# CIBAR2, CBY1-interacting BAR domain-containing protein 2, Homo sapiens

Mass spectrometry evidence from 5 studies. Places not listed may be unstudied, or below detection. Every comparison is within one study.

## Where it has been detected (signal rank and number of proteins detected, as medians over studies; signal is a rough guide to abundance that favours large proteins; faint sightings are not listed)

  nasal epithelium ALI culture — #1000 of 4300 (1 study)
  nasal epithelium ALI culture (Homo sapiens with Severe acute respiratory syndrome coronavirus 2) — #1100 of 4300 (1 study)
  small airway — #1200 of 2600 (1 study)
  honeycomb cyst airway — #2200 of 3500 (1 study)
  bronchoalveolar lavage fluid — #2700 of 4600 (1 study)
  glioblastoma cells — #3600 of 7200 (1 study)

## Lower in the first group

  laser-microdissected epithelial cells from human fallopian tube lesions and high-grade serous carcinoma; invasive carcinoma vs FOXJ1-negative epithelium: quantified only in FOXJ1 negative (n=6)

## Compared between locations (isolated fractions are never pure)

  laser-microdissected epithelial cells from human fallopian tube lesions and high-grade serous carcinoma; FOXJ1-positive vs FOXJ1-negative epithelium: 3.5× higher (n=25)